## PF3D7_1445100 (histidine--tRNA ligase) in Plasmodium falciparum

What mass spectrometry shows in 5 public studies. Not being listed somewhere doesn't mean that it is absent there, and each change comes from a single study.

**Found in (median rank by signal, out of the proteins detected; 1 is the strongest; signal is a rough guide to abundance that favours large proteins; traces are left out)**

asexual blood stage (Plasmodium falciparum with Homo sapiens)	no. 470 of 5900 (1 study)
cultured cells	no. 650 of 3800 (2 studies, 500 to 810)
stage V gametocytes	no. 730 of 2300 (1 study)
cultured cells (Plasmodium falciparum with Homo sapiens)	no. 1000 of 2500 (1 study)
gametocytes	no. 1700 of 4300 (1 study)